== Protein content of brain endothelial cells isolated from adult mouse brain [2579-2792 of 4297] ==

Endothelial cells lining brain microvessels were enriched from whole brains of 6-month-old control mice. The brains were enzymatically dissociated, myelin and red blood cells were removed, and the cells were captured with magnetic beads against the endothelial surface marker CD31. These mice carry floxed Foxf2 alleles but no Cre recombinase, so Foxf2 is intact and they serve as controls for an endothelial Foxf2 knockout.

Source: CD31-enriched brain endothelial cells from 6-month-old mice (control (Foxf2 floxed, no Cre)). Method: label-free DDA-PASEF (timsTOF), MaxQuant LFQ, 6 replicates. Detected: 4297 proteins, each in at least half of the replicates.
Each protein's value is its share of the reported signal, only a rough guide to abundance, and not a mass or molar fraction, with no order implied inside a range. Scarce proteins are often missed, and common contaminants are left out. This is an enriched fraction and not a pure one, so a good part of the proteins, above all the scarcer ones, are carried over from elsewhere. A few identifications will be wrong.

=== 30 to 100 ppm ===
- Multidrug resistance-associated protein 1 (Abcc1) | known location: cell membrane and basolateral cell membrane
- Monoacylglycerol lipase ABHD6 (Abhd6) | known location: late endosome membrane and lysosome
- Active breakpoint cluster region-related protein (Abr) | known location: cell projection and dendritic spine
- Acyl-coenzyme A thioesterase 1 (Acot1) | known location: cytoplasm and cytosol
- Malonate--CoA ligase ACSF3, mitochondrial (Acsf3) | known location: mitochondrion
- Adhesion G protein-coupled receptor E5 (Adgre5) | known location: cell membrane and secreted
- Alcohol dehydrogenase 1 (Adh1) | known location: cytoplasm
- ADP-ribosylhydrolase ARH1 (Adprh)
- Adenylosuccinate synthetase isozyme 1 (Adss1) | known location: cytoplasm and membrane
- Chitobiosyldiphosphodolichol beta-mannosyltransferase (Alg1) | known location: endoplasmic reticulum
- Alpha-1,2-mannosyltransferase ALG9 (Alg9) | known location: endoplasmic reticulum
- Ankyrin-1 (Ank1) | known location: cytoplasm and cytoskeleton
- Aminopeptidase N (Anpep) | known location: cell membrane
- DCC-interacting protein 13-beta (Appl2) | known location: early endosome membrane and nucleus
- Aquaporin-11 (Aqp11) | known location: endoplasmic reticulum and cytoplasmic vesicle membrane
- Brefeldin A-inhibited guanine nucleotide-exchange protein 2 (Arfgef2) | known location: cytoplasm and membrane
- Rho GTPase-activating protein 17 (Arhgap17) | known location: membrane and cytoplasm
- Beta-arrestin-1 (Arrb1) | known location: cytoplasm and nucleus
- Adipocyte-related X-chromosome expressed sequence 2 (Arxes2/Arxes1) | known location: endoplasmic reticulum
- Argininosuccinate synthase (Ass1) | known location: cytoplasm and cytosol
- Renin receptor (Atp6ap2) | known location: endoplasmic reticulum and lysosome
- Ataxin-2-like protein (Atxn2l) | known location: membrane and cytoplasm
- Large proline-rich protein BAG6 (Bag6) | known location: cytoplasm and cytosol
- Bcl-2-like protein 1 (Bcl2l1) | known location: mitochondrion and nucleus
- BRO1 domain-containing protein BROX (Brox) | known location: nucleus
- Carbonic anhydrase 1 (Ca1) | known location: cytoplasm
- Calcium/calmodulin-dependent protein kinase type II subunit gamma (Camk2g) | known location: sarcoplasmic reticulum membrane
- Peripheral plasma membrane protein CASK (Cask) | known location: nucleus and cytoplasm
- Coiled-coil domain-containing protein 22 (Ccdc22) | known location: endosome and cytoplasm
- ADP-ribosyl cyclase/cyclic ADP-ribose hydrolase 1 (Cd38) | known location: membrane
- Serine/threonine-protein kinase MRCK beta (Cdc42bpb) | known location: cytoplasm and cell membrane
- Chitinase-like protein 3 (Chil3) | known location: secreted and rough endoplasmic reticulum lumen
- CDGSH iron-sulfur domain-containing protein 3, mitochondrial (Cisd3) | known location: mitochondrion
- Cytoskeleton-associated protein 5 (Ckap5) | known location: cytoplasm and cytoskeleton
- Calponin-1 (Cnn1)
- CCR4-NOT transcription complex subunit 9 (Cnot9) | known location: nucleus and cytoplasm
- Coronin-7 (Coro7) | known location: Golgi and cytoplasmic vesicle
- Heme A synthase COX15 (Cox15) | known location: mitochondrion
- Protein crumbs homolog 2 (Crb2) | known location: apical cell membrane
- Casein kinase II subunit alpha' (Csnk2a2) | known location: nucleus and cytoplasm
- Cullin-5 (Cul5) | known location: nucleus
- Small ribosomal subunit protein mS29 (Dap3) | known location: mitochondrion
- Drebrin (Dbn1) | known location: cytoplasm and cell projection
- DDB1- and CUL4-associated factor 8 (Dcaf8) | known location: nucleus and cytoplasm
- Probable ATP-dependent RNA helicase DDX23 (Ddx23)
- Protein diaphanous homolog 1 (Diaph1) | known location: cell membrane and cell projection
- ATP synthase subunit s, mitochondrial (Dmac2l) | known location: mitochondrion
- Protein Dr1 (Dr1) | known location: nucleus
- Endothelin-converting enzyme 1 (Ece1) | known location: cell membrane
- Enhancer of mRNA-decapping protein 4 (Edc4) | known location: cytoplasm and p-body
- Protein EFR3 homolog B (Efr3b) | known location: cell membrane and cytoplasm
- Eukaryotic translation initiation factor 2A (Eif2a)
- Bifunctional epoxide hydrolase 2 (Ephx2) | known location: cytoplasm and peroxisome
- Endoplasmic reticulum-Golgi intermediate compartment protein 2 (Ergic2) | known location: endoplasmic reticulum and Golgi
- Eukaryotic peptide chain release factor subunit 1 (Etf1) | known location: cytoplasm
- Exocyst complex component 8 (Exoc8) | known location: cytoplasm and perinuclear region
- Acyl-CoA (8-3)-desaturase (Fads1) | known location: endoplasmic reticulum and mitochondrion
- Protein FAM107B (Fam107b)
- FERM, ARHGEF and pleckstrin domain-containing protein 1 (Farp1) | known location: cell membrane and synapse
- Adrenodoxin, mitochondrial (Fdx1) | known location: mitochondrion
- Four and a half LIM domains protein 3 (Fhl3) | known location: nucleus and cytoplasm
- FH1/FH2 domain-containing protein 1 (Fhod1) | known location: cytoplasm and cytosol
- FK506-binding protein 15 (Fkbp15) | known location: cytoplasm and cell projection
- Fibronectin type-III domain-containing protein 3A (Fndc3a) | known location: Golgi
- FERM domain-containing protein 8 (Frmd8) | known location: cytoplasm and cytosol
- Cyclin-G-associated kinase (Gak) | known location: cytoplasm and perinuclear region
- Golgi-specific brefeldin A-resistance guanine nucleotide exchange factor 1 (Gbf1) | known location: Golgi and endoplasmic reticulum
- Glutamate--cysteine ligase regulatory subunit (Gclm)
- Stalled ribosome sensor GCN1 (Gcn1) | known location: cytoplasm
- Golgin subfamily A member 7 (Golga7) | known location: Golgi
- Protein GOLM2 (Golm2) | known location: membrane
- Glycogen synthase kinase-3 beta (Gsk3b) | known location: cytoplasm and nucleus
- Guanylate cyclase soluble subunit beta-1 (Gucy1b1) | known location: cytoplasm
- 2-hydroxyacyl-CoA lyase 1 (Hacl1) | known location: peroxisome
- 5'-deoxynucleotidase HDDC2 (Hddc2)
- Huntingtin-interacting protein 1-related protein (Hip1r) | known location: cytoplasm and perinuclear region
- High mobility group nucleosome-binding domain-containing protein 3 (Hmgn3) | known location: nucleus
- Iron-sulfur cluster co-chaperone protein HscB (Hscb) | known location: cytoplasm and mitochondrion
- Huntingtin-interacting protein K (Hypk) | known location: nucleus and cytoplasm
- Insulin-like growth factor 1 receptor (Igf1r) | known location: cell membrane
- Inosine-5'-monophosphate dehydrogenase 2 (Impdh2) | known location: cytoplasm and nucleus
- Inverted formin-2 (Inf2) | known location: cytoplasm and perinuclear region
- Importin-9 (Ipo9) | known location: cytoplasm and nucleus
- Iron-sulfur cluster assembly 2 homolog, mitochondrial (Isca2) | known location: mitochondrion
- Integrin beta-5 (Itgb5) | known location: cell membrane
- Protein jagunal homolog 1 (Jagn1) | known location: endoplasmic reticulum
- Importin subunit alpha-4 (Kpna3) | known location: cytoplasm and nucleus
- Serine beta-lactamase-like protein LACTB, mitochondrial (Lactb) | known location: mitochondrion
- LETM1 domain-containing protein 1 (Letmd1) | known location: mitochondrion and nucleus
- Galectin-related protein (Lgalsl)
- Lysosomal acid lipase/cholesteryl ester hydrolase (Lipa) | known location: lysosome
- VIP36-like protein (Lman2l) | known location: endoplasmic reticulum and Golgi
- Endoplasmic reticulum junction formation protein lunapark (Lnpk) | known location: endoplasmic reticulum
- Leucine-rich repeat-containing protein 47 (Lrrc47)
- Protein LSM12 (Lsm12) | known location: cytoplasm
- Protein LSM14 homolog A (Lsm14a) | known location: cytoplasm and p-body
- Lymphocyte antigen 75 (Ly75) | known location: membrane
- Dual specificity mitogen-activated protein kinase kinase 1 (Map2k1) | known location: cytoplasm and cytoskeleton
- Muscleblind-like protein 1 (Mbnl1) | known location: nucleus and cytoplasm
- Malonyl-CoA-acyl carrier protein transacylase, mitochondrial (Mcat) | known location: mitochondrion
- Mitofusin-2 (Mfn2) | known location: mitochondrion
- Alpha-1,3-mannosyl-glycoprotein 2-beta-N-acetylglucosaminyltransferase (Mgat1) | known location: Golgi and cytoplasm
- Monoglyceride lipase (Mgll) | known location: cytoplasm and cytosol
- Membrane protein MLC1 (Mlc1) | known location: membrane and cell membrane
- Methylmalonic aciduria type A homolog, mitochondrial (Mmaa) | known location: mitochondrion and cytoplasm
- Corrinoid adenosyltransferase MMAB (Mmab) | known location: mitochondrion
- MAGUK p55 subfamily member 2 (Mpp2) | known location: cell projection and dendrite
- Myosin phosphatase Rho-interacting protein (Mprip) | known location: cytoplasm and cytoskeleton
- Large ribosomal subunit protein uL10m (Mrpl10) | known location: mitochondrion
- Large ribosomal subunit protein uL23m (Mrpl23) | known location: mitochondrion
- Large ribosomal subunit protein mL44 (Mrpl44) | known location: mitochondrion
- Small ribosomal subunit protein mS40 (Mrps18b) | known location: mitochondrion
- Small ribosomal subunit protein mS22 (Mrps22) | known location: mitochondrion
- Methylsterol monooxygenase 1 (Msmo1) | known location: endoplasmic reticulum
- Mitochondrial transcription rescue factor 1 (Mtres1) | known location: mitochondrion
- Myeloid-associated differentiation marker (Myadm) | known location: membrane
- Unconventional myosin-Ib (Myo1b)
- Unconventional myosin-Id (Myo1d) | known location: cytoplasm and perikaryon
- N-acetylneuraminate-9-phosphate synthase (Nans) | known location: cytoplasm
- Beta-soluble NSF attachment protein (Napb) | known location: membrane
- Neural cell adhesion molecule 1 (Ncam1) | known location: cell membrane
- Negative elongation factor B (Nelfb) | known location: nucleus
- Nuclear transcription factor Y subunit alpha (Nfya) | known location: nucleus
- Nucleolar protein 3 (Nol3) | known location: cytoplasm and mitochondrion
- Nucleolar protein 56 (Nop56) | known location: nucleus and nucleolus
- Nardilysin (Nrdc) | known location: mitochondrion and cell projection
- Cytosolic 5'-nucleotidase 3A (Nt5c3a) | known location: cytoplasm
- Nucleoporin Nup37 (Nup37) | known location: chromosome and centromere
- Nucleoporin Nup43 (Nup43) | known location: chromosome and centromere
- Nucleoporin p58/p45 (Nup58) | known location: nucleus and nuclear pore complex
- Nuclear RNA export factor 1 (Nxf1) | known location: nucleus and nucleoplasm
- Opalin (Opalin) | known location: cell membrane
- P2Y purinoceptor 12 (P2ry12) | known location: cell membrane
- Protein PALS1 (Pals1) | known location: Golgi and cell membrane
- Protocadherin 1 (Pcdh1)
- Proliferating cell nuclear antigen (Pcna) | known location: nucleus
- Programmed cell death protein 4 (Pdcd4) | known location: nucleus and cytoplasm
- [Pyruvate dehydrogenase [acetyl-transferring]]-phosphatase 1, mitochondrial (Pdp1) | known location: mitochondrion
- Pyridoxal-dependent decarboxylase domain-containing protein 1 (Pdxdc1)
- Peroxisomal membrane protein 11B (Pex11b) | known location: peroxisome
- Prefoldin subunit 5 (Pfdn5) | known location: nucleus
- Phosphatase and actin regulator 4 (Phactr4) | known location: cytoplasm and cell projection
- cAMP-dependent protein kinase inhibitor gamma (Pkig)
- Phospholipid phosphatase 1 (Plpp1) | known location: cell membrane and apical cell membrane
- Pleiotropic regulator 1 (Plrg1) | known location: nucleus
- Patatin-like phospholipase domain-containing protein 6 (Pnpla6) | known location: endoplasmic reticulum
- Protein O-glucosyltransferase 3 (Poglut3) | known location: endoplasmic reticulum
- Serine/threonine-protein phosphatase 2A 56 kDa regulatory subunit (Ppp2r5d)
- Serine/threonine-protein phosphatase 6 catalytic subunit (Ppp6c) | known location: mitochondrion and cytoplasm
- Polyglutamine-binding protein 1 (Pqbp1) | known location: nucleus and cytoplasmic granule
- 5'-AMP-activated protein kinase catalytic subunit alpha-1 (Prkaa1) | known location: cytoplasm and nucleus
- Serine/threonine-protein kinase PRP4 homolog (Prp4k) | known location: nucleus and chromosome
- U4/U6 small nuclear ribonucleoprotein Prp4 (Prpf4) | known location: nucleus
- ribose-phosphate diphosphokinase (Prps1l1)
- Phosphoribosyl pyrophosphate synthase-associated protein 1 (Prpsap1)
- Exopolyphosphatase PRUNE1 (Prune1) | known location: cytoplasm and nucleus
- Polypyrimidine tract-binding protein 2 (Ptbp2) | known location: nucleus
- Polypyrimidine tract-binding protein 3 (Ptbp3)
- Pleiotrophin (Ptn) | known location: secreted
- Receptor-type tyrosine-protein phosphatase alpha (Ptpra) | known location: cell membrane and cell junction
- Receptor-type tyrosine-protein phosphatase gamma (Ptprg) | known location: membrane
- Ras-related protein Rab-6B (Rab6b) | known location: Golgi and endoplasmic reticulum
- UV excision repair protein RAD23 homolog A (Rad23a) | known location: nucleus
- Ankycorbin (Rai14) | known location: cytoplasm and cytoskeleton
- RNA-binding protein 44 (Rbm44) | known location: cytoplasm
- RNA-binding protein with multiple splicing (Rbpms) | known location: nucleus and cytoplasm
- Reticulophagy regulator 3 (Retreg3) | known location: endoplasmic reticulum
- E3 ubiquitin-protein ligase RNF114 (Rnf114) | known location: cytoplasm and nucleus
- mRNA cap guanine-N(7) methyltransferase (Rnmt) | known location: nucleus
- Ribosomal protein S6 kinase alpha-1 (Rps6ka1) | known location: nucleus and cytoplasm
- Ras-related GTP-binding protein A (Rraga/Rragb) | known location: cytoplasm and nucleus
- NAD(P)H oxidoreductase RTN4IP1, mitochondrial (Rtn4ip1) | known location: mitochondrion
- RUN and FYVE domain-containing protein 1 (Rufy1) | known location: early endosome membrane
- Stearoyl-CoA desaturase 2 (Scd2/Scd3) | known location: endoplasmic reticulum and microsome membrane
- Secernin-1 (Scrn1) | known location: cytoplasm
- SEC24 homolog B, COPII coat complex component (Sec24b)
- Serine protease inhibitor A3K (Serpina3k) | known location: secreted
- SH3 domain-containing kinase-binding protein 1 (Sh3kbp1) | known location: cytoplasm and cytoskeleton
- Single Ig IL-1-related receptor (Sigirr) | known location: membrane
- Sodium/myo-inositol cotransporter (Slc5a3) | known location: apical cell membrane and basolateral cell membrane
- Sodium- and chloride-dependent taurine transporter (Slc6a6) | known location: cell membrane
- Sodium/hydrogen exchanger 1 (Slc9a1) | known location: cell membrane and basolateral cell membrane
- Mothers against decapentaplegic homolog 4 (Smad4) | known location: cytoplasm and nucleus
- Synaptosomal-associated protein 47 (Snap47) | known location: endomembrane system and cytoplasm
- Small nuclear ribonucleoprotein G (Snrpg) | known location: cytoplasm and cytosol
- Cytospin-A (Specc1l) | known location: cytoplasm and cytoskeleton
- Spectrin beta chain, erythrocytic (Sptb) | known location: cytoplasm and cytoskeleton
- Signal recognition particle 19 kDa protein (Srp19) | known location: cytoplasm and nucleus
- STEAP1 protein (Steap1) | known location: endosome membrane and cell membrane
- Metalloreductase STEAP3 (Steap3) | known location: endosome membrane
- Striatin (Strn) | known location: cytoplasm and membrane
- Syntaxin-binding protein 2 (Stxbp2)
- Small ubiquitin-related modifier 1 (Sumo1) | known location: nucleus and cytoplasm
- SUN domain-containing protein 1 (Sun1) | known location: nucleus and cytoplasmic vesicle
- Synapsin-1 (Syn1) | known location: synapse and Golgi
- Nesprin-2 (Syne2) | known location: nucleus and sarcoplasmic reticulum membrane
- Translational activator of cytochrome c oxidase 1 (Taco1) | known location: mitochondrion
- Transcription elongation regulator 1 (Tcerg1) | known location: nucleus
- THO complex subunit 1 (Thoc1) | known location: nucleus and nucleoplasm
- Mitochondrial import inner membrane translocase subunit Tim10 B (Timm10b) | known location: mitochondrion
- Tumor necrosis factor alpha-induced protein 8 (Tnfaip8) | known location: cytoplasm
- Target of Myb1 membrane trafficking protein (Tom1) | known location: cytoplasm and endosome membrane
- Mitochondrial import receptor subunit TOM7 homolog (Tomm7) | known location: mitochondrion
- Translocating chain-associated membrane protein 1 (Tram1) | known location: endoplasmic reticulum
- Trafficking protein particle complex subunit 2 (Trappc2) | known location: cytoplasm and perinuclear region
- Trafficking protein particle complex subunit 6B (Trappc6b) | known location: Golgi and endoplasmic reticulum
- Cdc42-interacting protein 4 (Trip10) | known location: cytoplasm and cytoskeleton
- Tetratricopeptide repeat protein 7B (Ttc7b) | known location: cytoplasm and cytosol
- Ubiquitin-conjugating enzyme E2 K (Ube2k) | known location: cytoplasm
- E3 ubiquitin-protein ligase UBR4 (Ubr4) | known location: cytoplasm and cytoskeleton
- Ubiquitin carboxyl-terminal hydrolase 15 (Usp15) | known location: cytoplasm and nucleus
- Ubiquitin carboxyl-terminal hydrolase 7 (Usp7) | known location: nucleus and cytoplasm
- WW domain-binding protein 2 (Wbp2) | known location: cytoplasm and nucleus
- Centromere/kinetochore protein zw10 homolog (Zw10) | known location: cytoplasm and endoplasmic reticulum